**Small molecules identified in a spinach salad from New York**

A spinach salad eaten in New York was sampled in a survey of foods along an urbanization gradient. It was extracted in ethanol and analysed by reversed-phase liquid chromatography with tandem mass spectrometry in positive ion mode. Compound names come from matching fragment spectra to libraries, and a salad can hold ingredients besides spinach.

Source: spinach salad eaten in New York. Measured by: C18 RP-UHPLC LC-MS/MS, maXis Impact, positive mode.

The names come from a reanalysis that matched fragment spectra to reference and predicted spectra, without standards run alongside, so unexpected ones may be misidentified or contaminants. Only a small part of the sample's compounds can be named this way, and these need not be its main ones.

* Guanine
* Loliolide
* N-Feruloyl-3-methoxytyramine
* Piperine
* Riboflavin
* Tryptophan
* Tyrosine

Loliolide, a breakdown product of carotenoids found widely in green leaves, and the plant amide N-feruloyl-3-methoxytyramine fit leafy vegetables. Piperine is the pungent alkaloid of black pepper and most likely comes from seasoning rather than from the spinach.